PC 15:0_14:0

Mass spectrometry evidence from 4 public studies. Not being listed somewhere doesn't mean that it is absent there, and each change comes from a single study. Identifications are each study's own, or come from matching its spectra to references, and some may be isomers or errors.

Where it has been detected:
U2OS cells (Homo sapiens); 1 study
MIA PaCa-2 cells (Homo sapiens); 1 study
RCC4 cells (Homo sapiens); 1 study
bone marrow-derived macrophages (Mus musculus); 1 study

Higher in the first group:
LPS plus IFNγ vs untreated, in bone marrow-derived macrophages from mice: 11x (n=4)

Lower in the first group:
dimerizer (24 h) vs untreated, in human U2OS osteosarcoma cells expressing Dmr-PERK: 1.7x (n=3)